== CTHT_0023380 (Putative curved DNA-binding protein) in Chaetomium thermophilum ==

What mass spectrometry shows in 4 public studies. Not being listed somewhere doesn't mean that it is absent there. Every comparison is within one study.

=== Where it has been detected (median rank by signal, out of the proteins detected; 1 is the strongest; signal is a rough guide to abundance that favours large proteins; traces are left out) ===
mycelium: rank 94 of 3700 (1 study)
cultured cells: rank 220 of 5000 (1 study)

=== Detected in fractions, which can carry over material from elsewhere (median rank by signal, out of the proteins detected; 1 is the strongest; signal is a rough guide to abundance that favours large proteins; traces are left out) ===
cultured cells, high-molecular-weight SEC fractions: rank 230 of 3000 (1 study)

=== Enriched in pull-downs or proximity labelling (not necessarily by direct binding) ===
SND3-TwinStrep/CCDC47-FLAG pull-down vs wild-type control pull-down, both in the ribosome-pellet fraction [ribosome-pellet fraction of anti-FLAG pull-downs from Chaetomium thermophilum membranes]: 2-fold (n=4)